# casA Metacaspase-1A in Neurospora crassa

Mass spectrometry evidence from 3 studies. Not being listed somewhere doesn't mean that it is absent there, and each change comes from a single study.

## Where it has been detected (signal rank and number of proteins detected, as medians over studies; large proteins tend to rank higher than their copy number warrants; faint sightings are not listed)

- conidia: rank 1000 of 3600 (1 study)
- mycelium: rank 1800 of 3600 (1 study)
- cultured cells: rank 1800 of 3200 (2 studies, 1700 to 2000)